# RCSD1 RCSD domain containing 1, Equus caballus

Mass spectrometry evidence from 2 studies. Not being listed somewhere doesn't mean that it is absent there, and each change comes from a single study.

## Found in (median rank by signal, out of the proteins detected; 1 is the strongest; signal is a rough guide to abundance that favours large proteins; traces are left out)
left atrium — #2100 of 3800 (2 studies, 1900 to 2200)
right atrium — #2200 of 3900 (2 studies, 1800 to 2600)
left ventricle — #2200 of 3600 (2 studies, 1800 to 2600)
right ventricle — #2500 of 4600 (1 study)